## Proteins of fetal horse superficial digital flexor tendon fascicles

The superficial digital flexor tendon (SDFT) of the horse forelimb stores and releases elastic energy during locomotion. Its collagen-rich fascicles were cut out of frozen cross-sections of fetal tendon (6–9 months of gestation) by laser-capture microdissection and analysed by label-free mass spectrometry.

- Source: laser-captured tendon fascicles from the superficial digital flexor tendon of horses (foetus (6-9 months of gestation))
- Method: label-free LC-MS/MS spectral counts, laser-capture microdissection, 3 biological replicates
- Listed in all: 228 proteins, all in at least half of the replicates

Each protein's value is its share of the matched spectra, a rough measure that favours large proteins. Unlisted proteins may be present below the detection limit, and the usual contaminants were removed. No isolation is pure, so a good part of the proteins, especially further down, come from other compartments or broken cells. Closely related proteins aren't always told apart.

Collagen type I alpha 1 chain (COL1A1): 8.2%; Collagen alpha-1(XII) chain (COL12A1): 7.4%; Collagen alpha-3(VI) chain (COL6A3): 6.4%; Collagen alpha-1(XIV) chain (COL14A1): 4.8%; Collagen type I alpha 2 chain (COL1A2): 4.1%; Albumin (ALB): 3.7%; Vimentin (VIM): 3%; Serotransferrin (TF): 2.2%.
Decorin (DCN): 2.1%; Alpha-fetoprotein (AFP): 1.9%; Collagen alpha-2(VI) chain (COL6A2): 1.6%; Prelamin-A/C (LMNA): 1.5%; Collagen alpha-1(VI) chain (COL6A1): 1.5%; Actin alpha 2, smooth muscle (ACTA2): 1.2%; Annexin (ANXA2): 1.1%; Protein disulfide-isomerase (P4HB): 0.98%.
Cytoskeleton associated protein 4 (CKAP4): 0.96%; Mimecan (OGN): 0.89%; Fibromodulin (FMOD): 0.78%; Serpin H1 (SERPINH1): 0.75%; Elongation factor 1-alpha 1 (EEF1A1): 0.75%; Actin, cytoplasmic 1 (ACTB): 0.74%; phosphopyruvate hydratase (ENO1): 0.72%; Galectin (A0A1S6YBX5): 0.71%.
Tubulin alpha chain (TUBA1A): 0.68%; Biglycan (BGN): 0.65%; Keratocan (KERA): 0.64%; Histone H4 (A0A9L0RSJ9): 0.61%; Annexin (ANXA5): 0.6%; Histone H2B (H2AC8): 0.55%; AHNAK nucleoprotein (AHNAK): 0.55%; Gelsolin (GSN): 0.53%.
Procollagen C-endopeptidase enhancer (PCOLCE): 0.5%; Serpin family F member 1 (SERPINF1): 0.5%; Annexin A1 (ANXA1): 0.48%; Peroxiredoxin-1 (PRDX1): 0.47%; 78 kDa glucose-regulated protein-like protein (K9K429): 0.46%; Protein disulfide-isomerase (PDIA3): 0.44%; Annexin (ANXA6): 0.43%; Ras GTPase-activating-like protein IQGAP1 (IQGAP1): 0.42%.
Glyceraldehyde-3-phosphate dehydrogenase (GAPDH): 0.42%; Hemoglobin subunit beta (HBB): 0.42%; Tubulin beta chain (TUBB2A): 0.4%; Alpha-2-HS-glycoprotein (AHSG): 0.38%; H1.4 linker histone, cluster member (H1-4): 0.37%; Cellular retinoic acid binding protein 1 (CRABP1): 0.37%; Periostin (POSTN): 0.36%; Hemoglobin subunit alpha (HBA): 0.36%.
Calreticulin (A0A9L0RBQ7): 0.36%; Pyruvate kinase (PKM): 0.35%; Heat shock protein HSP 90-beta (HSP90AB1): 0.34%; Tropomyosin alpha-4 chain (TPM4): 0.34%; Triosephosphate isomerase (TPI1): 0.34%; Heat shock cognate 71 kDa protein (HSPA8): 0.33%; Elongation factor 2 (EEF2): 0.33%; Polyubiquitin-B (UBB): 0.33%.
Vigilin (HDLBP): 0.32%; Histone H3 (H3-3B): 0.32%; ATP synthase subunit alpha (ATP5F1A): 0.32%; L-lactate dehydrogenase (LDHA): 0.31%; C-type lectin domain family 3 member B (CLEC3B): 0.31%; Tenascin XB (TNXB): 0.31%; Fibrillin-1 (FBN1): 0.3%; Dihydropyrimidinase-related protein 2 (DPYSL2): 0.3%.
Myosin light polypeptide 6 (MYL6): 0.3%; Thioredoxin domain-containing protein 5 (TXNDC5): 0.3%; Protein disulfide-isomerase A6 (PDIA6): 0.29%; Thymosin beta-4 (TMSB4): 0.29%; Dolichyl-diphosphooligosaccharide--protein glycosyltransferase subunit 1 (RPN1): 0.29%; peptidylprolyl isomerase (FKBP10): 0.29%; Histone H2A (H2AC5): 0.28%; Serpin family A member 1 (SERPINA1): 0.28%.
Endoplasmin (HSP90B1): 0.28%; Small ribosomal subunit protein uS3 (RPS3): 0.27%; Calmodulin 1 (A0A3Q2HKL5): 0.27%; Phosphoglycerate kinase (A0A9R1SNF5): 0.26%; Cartilage intermediate layer protein 2 (CILP2): 0.26%; Prothymosin alpha (LOC100051754): 0.25%; ST13 Hsp70 interacting protein (ST13): 0.24%; AHNAK nucleoprotein 2 (A0A9L0RKS4): 0.24%.
Small ribosomal subunit protein uS4 (RPS9): 0.24%; Myosin-10 (MYH10): 0.23%; Nucleolin (NCL): 0.23%; Phosphatidylethanolamine-binding protein 1 (PEBP1): 0.22%; Collagen type V alpha 2 chain (COL5A2): 0.22%; Profilin (PFN1): 0.22%; Heat shock protein family A (Hsp70) member 1B (HSPA1B): 0.21%; Peptidyl-prolyl cis-trans isomerase (PPIA): 0.21%.
small monomeric GTPase (RAB1A): 0.21%; Asporin (ASPN): 0.2%; protein deglycase (PARK7): 0.2%; Parathymosin (A0A9L0R2D4): 0.2%; Apolipoprotein A-I (APOA1): 0.2%; Tubulin beta chain (TUBB4A): 0.19%; Heterogeneous nuclear ribonucleoproteins A2/B1 (HNRNPA2B1): 0.19%; Heat shock protein HSP 90-alpha (HSP90AA1): 0.19%.
Superoxide dismutase [Cu-Zn] (SOD1): 0.19%; Reticulocalbin-3 (RCN3): 0.19%; Histone H1.0 (H1-0): 0.18%; 40S ribosomal protein S6 (RPS6): 0.18%; Cofilin 1 (CFL1): 0.18%; Large ribosomal subunit protein uL11 (LOC100059021): 0.18%; Ribosomal protein S11 (RPS11): 0.17%; Aldo-keto reductase family 1 member B1 (AKR1B1): 0.17%.
Heterogeneous nuclear ribonucleoprotein U (HNRNPU): 0.17%; Tyrosine 3-monooxygenase/tryptophan 5-monooxygenase activation protein zeta (YWHAZ): 0.17%; Ribosomal protein L18 (RPL18): 0.17%; Thrombospondin-4 (THBS4): 0.17%; Heterogeneous nuclear ribonucleoprotein K (HNRNPK): 0.17%; Collagen alpha-1(XXI) chain (COL21A1): 0.17%; Heat shock protein beta-1 (HSPB1): 0.17%; Septin (SEPTIN7): 0.17%.
H(+)-transporting two-sector ATPase (ATP5F1B): 0.16%; 40S ribosomal protein S8 (RPS8): 0.15%; Tyrosine 3-monooxygenase/tryptophan 5-monooxygenase activation protein beta (YWHAB): 0.15%; thioredoxin-dependent peroxiredoxin (PRDX4): 0.15%; Adenine phosphoribosyltransferase (APRT): 0.15%; Protein transport protein Sec31A (SEC31A): 0.15%; Growth arrest specific 2 (GAS2): 0.15%; Cartilage-associated protein (CRTAP): 0.15%.
ARF GTPase 1 (ARF1): 0.15%; Peroxiredoxin-2 (PRDX2): 0.15%; Collagen type XI alpha 1 chain (COL11A1): 0.15%; Potassium channel tetramerization domain containing 12 (KCTD12): 0.15%; 60S ribosomal protein L27 (RPL27): 0.15%; Myosin-11 (MYH11): 0.15%; Dolichyl-diphosphooligosaccharide--protein glycosyltransferase subunit 2 (RPN2): 0.14%; Fibulin-5 (FBLN5): 0.14%.
Dolichyl-diphosphooligosaccharide--protein glycosyltransferase 48 kDa subunit (DDOST): 0.14%; Clathrin heavy chain (CLTC): 0.14%; Serpin family D member 1 (SERPIND1): 0.14%; Complement C3 (C3): 0.13%, seen in 2 of 3; Fructose-bisphosphate aldolase (ALDOA): 0.13%; Small ribosomal subunit protein uS2 (RPSA): 0.13%; Translocon-associated protein subunit delta (SSR4): 0.13%; Small ribosomal subunit protein RACK1 (RACK1): 0.13%.
Histone H2B (H2BC26): 0.13%; Myosin light chain 12A (MYL12A): 0.13%; small monomeric GTPase (SAR1A): 0.13%; peptidylprolyl isomerase (FKBP9): 0.13%; Collagen type V alpha 1 chain (COL5A1): 0.12%; H1.5 linker histone, cluster member (H1-5): 0.12%; Transgelin (TAGLN2): 0.12%; Fibrillin-2 (FBN2): 0.12%.
Ribosomal protein L19 (RPL19): 0.12%; Procollagen-lysine,2-oxoglutarate 5-dioxygenase 1 (PLOD1): 0.12%; Tenomodulin (TNMD): 0.12%; Collagen type II alpha 1 chain (COL2A1): 0.11%, seen in 2 of 3; Transforming growth factor-beta-induced protein ig-h3 (TGFBI): 0.11%, seen in 2 of 3; Alpha-2-macroglobulin (A2M): 0.11%, seen in 2 of 3; G protein subunit beta 2 (GNB2): 0.11%, seen in 2 of 3; 14-3-3 protein epsilon (F6XA04): 0.11%, seen in 2 of 3.
Fascin (FSCN1): 0.11%, seen in 2 of 3; Calumenin (CALU): 0.1%, seen in 2 of 3; Ketimine reductase mu-crystallin (CRYM): 0.1%, seen in 2 of 3; Lysyl oxidase homolog (LOX): 0.1%, seen in 2 of 3; Lumican (LUM): 0.1%; Small ribosomal subunit protein uS9 (RPS16): 0.1%; Nucleoside diphosphate kinase (NME2): 0.1%; Cystatin domain-containing protein (A0A9L0R1T4): 0.1%.
60S acidic ribosomal protein P0 (A0A9R1SD87): 0.099%; Plectin (PLEC): 0.099%; Proline and arginine rich end leucine rich repeat protein (PRELP): 0.099%; F-actin cross-linking protein (ACTN4): 0.099%; Ribosomal protein S4 X-linked (LOC111771821): 0.099%; Ribosome-binding protein 1 (RRBP1): 0.099%; Small ribosomal subunit protein eS25 (RPS25): 0.099%; Rho GDP-dissociation inhibitor 1 (ARHGDIA): 0.099%.
Vitamin D-binding protein (GC): 0.096%, seen in 2 of 3; Elastin microfibril interfacer 3 (EMILIN3): 0.095%; Coronin (CORO1C): 0.095%; Protein S100 (S100A4): 0.095%; Peptidyl-prolyl cis-trans isomerase B (PPIB): 0.095%; Guanine nucleotide-binding protein G(i) subunit alpha-2 (GNAI2): 0.095%; Nucleobindin 2 (NUCB2): 0.095%; Malate dehydrogenase (MDH1): 0.095%.
Adenylate kinase isoenzyme 1 (AK1): 0.095%; GTP-binding nuclear protein Ran (RAN): 0.095%; Caveolae associated protein 1 (CAVIN1): 0.095%; Transitional endoplasmic reticulum ATPase (VCP): 0.091%, seen in 2 of 3; L-lactate dehydrogenase (LDHB): 0.091%, seen in 2 of 3; Plastin-3 (PLS3): 0.087%, seen in 2 of 3; Elongation factor 1-gamma (EEF1G): 0.087%, seen in 2 of 3; Dermatopontin (DPT): 0.079%, seen in 2 of 3.
Protein 4.1 (EPB41L2): 0.079%, seen in 2 of 3; H1.3 linker histone, cluster member (H1-2): 0.079%, seen in 2 of 3; Coatomer subunit alpha (COPA): 0.079%, seen in 2 of 3; Protein S100 (S100A11): 0.078%, seen in 2 of 3; Large ribosomal subunit protein eL30 (RPL30): 0.074%; 40S ribosomal protein S7 (RPS7): 0.074%; F-actin-capping protein subunit alpha (CAPZA1): 0.074%; Large ribosomal subunit protein uL13 (RPL13A): 0.074%.
Small ribosomal subunit protein uS15 (RPS13): 0.074%; SET nuclear proto-onco (SET): 0.074%; Large ribosomal subunit protein uL5 (RPL11): 0.074%; Myristoylated alanine-rich C-kinase substrate (MARCKS): 0.074%; Collagen alpha-2(XI) chain (COL11A2): 0.074%; Histone H2A (H2AZ1): 0.074%; RNA helicase (EIF4A1): 0.074%; SH3 domain-binding glutamic acid-rich-like protein 1 (SH3BGRL): 0.074%.
Leucine rich repeat containing 15 (LRRC15): 0.074%; ADP-ribosylation factor (ARF4): 0.074%; Protein AMBP (AMBP): 0.074%; Cartilage oligomeric matrix protein (COMP): 0.074%; Dihydropyrimidinase like 3 (DPYSL3): 0.074%; RNA helicase (DDX17): 0.074%; Heteroous nuclear ribonucleoprotein A1 (HNRNPA1): 0.074%; Antithrombin-III (SERPINC1): 0.074%.
Fibrinogen A-alpha chain (O97641): 0.074%; Small ribosomal subunit protein uS5 (RPS2): 0.074%; Large ribosomal subunit protein uL3 (RPL3): 0.074%; Nucleophosmin (NPM1): 0.074%; Large ribosomal subunit protein eL28 (RPL28): 0.074%; Large ribosomal subunit protein uL30 (RPL7): 0.074%; Rab GDP dissociation inhibitor (GDI2): 0.074%; 78 kDa glucose-regulated protein (GRP78): 0.074%.
Non-selective voltage-gated ion channel VDAC2 (VDAC2): 0.074%; Ribosomal protein L26 (RPL26): 0.074%; Serine/arginine-rich splicing factor 1 (SRSF1): 0.074%; Heterogeneous nuclear ribonucleoprotein D0 (HNRNPD): 0.074%; Prostaglandin F2 receptor negative regulator (PTGFRN): 0.074%; ABI family member 3 binding protein (ABI3BP): 0.074%; H1.10 linker histone (H1-10): 0.074%; Dihydropteridine reductase (QDPR): 0.07%, seen in 2 of 3.
Macrophage migration inhibitory factor (MIF): 0.066%, seen in 2 of 3; Septin (SEPTIN2): 0.066%, seen in 2 of 3; Moesin (MSN): 0.066%, seen in 2 of 3; Pyrroline-5-carboxylate reductase (PYCR1): 0.066%, seen in 2 of 3.

Collagens I, XII, XIV and VI lead the list, joined by small leucine-rich proteoglycans such as decorin, mimecan, fibromodulin, keratocan and biglycan. Albumin, serotransferrin, haemoglobins and alpha-fetoprotein, the main fetal plasma protein, come from blood and interstitial fluid in the tissue.